Title: Escherichia coli 4-diphosphocytidyl-2-C-methyl-D-erythritol kinase (ispE) [P62615]

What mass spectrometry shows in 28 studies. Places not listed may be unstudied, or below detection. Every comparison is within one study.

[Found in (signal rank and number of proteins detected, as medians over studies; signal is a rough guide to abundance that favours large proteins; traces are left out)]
- cultured cells (Escherichia coli with Escherichia phage hildybeyeler)	no. 1300 of 2400 (1 study)
- cultured cells	no. 1200 of 2100 (23 studies, middle half 1100 to 1400)
- cultured cells (Escherichia coli with Piromyces finnis)	no. 1100 of 1600 (1 study)
- cultured cells (Escherichia coli with Escherichia virus T7)	no. 1600 of 2700 (1 study)
- biofilm	no. 1700 of 2400 (1 study)
- biofilm (Proteus mirabilis with Escherichia coli)	no. 3600 of 5300 (1 study)

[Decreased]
- sdsR deletion vs wild type [Escherichia coli K-12 MG1655 cells grown in Gutnick minimal medium and nitrogen-starved for 24 h]: 1.3× (n=3)